# Endostatin domain-containing protein (A0A5F4DC46), Canis lupus

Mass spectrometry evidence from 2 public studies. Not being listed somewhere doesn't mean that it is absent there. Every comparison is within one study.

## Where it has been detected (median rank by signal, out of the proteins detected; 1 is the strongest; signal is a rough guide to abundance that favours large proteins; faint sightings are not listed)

- mammary tumor: #210 of 2000 (1 study)
- cerebrospinal fluid: #190 of 1000 (1 study)

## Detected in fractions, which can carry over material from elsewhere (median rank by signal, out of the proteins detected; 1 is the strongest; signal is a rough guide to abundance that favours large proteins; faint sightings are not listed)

- cerebrospinal fluid, SEC fraction 4: #320 of 1100 (1 study)

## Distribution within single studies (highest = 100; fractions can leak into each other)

- fractions of cerebrospinal fluid: whole 100, SEC fraction 4 32, depleted of abundant proteins 31, extracellular vesicles 25, down to SEC fraction 5 8

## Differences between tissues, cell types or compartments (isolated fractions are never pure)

- SEC fraction 3 (EV-enriched) vs intact CSF [pooled cerebrospinal fluid from dogs]: 3.4x lower (n=3)
- SEC fraction 3 vs SEC fraction 5 [pooled cerebrospinal fluid from dogs]: 2.6x higher (n=3)